MRPL16 (Mitochondrial ribosomal protein L16), Chlorocebus sabaeus

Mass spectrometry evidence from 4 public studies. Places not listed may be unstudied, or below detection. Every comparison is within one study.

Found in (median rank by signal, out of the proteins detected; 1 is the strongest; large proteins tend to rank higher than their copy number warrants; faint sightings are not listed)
- Vero E6 cells: #1200 of 5100 (2 studies, 740 to 1600)
- COS-7 cells: #1800 of 7900 (1 study)
- Vero E6 cells (Chlorocebus sabaeus with Severe acute respiratory syndrome coronavirus 2): #1700 of 4400 (3 studies, 1300 to 2200)